H1-7, Testis-specific H1 histone in Mus musculus

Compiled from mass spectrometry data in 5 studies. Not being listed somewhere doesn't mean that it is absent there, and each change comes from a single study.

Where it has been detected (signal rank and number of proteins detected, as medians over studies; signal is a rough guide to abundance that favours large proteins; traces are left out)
round spermatids: no. 2200 of 6100 (2 studies, 2100 to 2200)
testis: no. 2900 of 6000 (2 studies, 1800 to 4100)

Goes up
round spermatids vs late diplotene spermatocytes [sorted male germ cells from mouse testis]: quantified only in Round spermatids (n=3)
zygotene vs leptotene spermatocytes [sorted male germ cells from mouse testis]: 3.5x (n=3)

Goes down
NHWD870 (4 mg/kg, 3 weeks) vs untreated [testis of six-week-old male C57 mice]: 1.7x (n=3)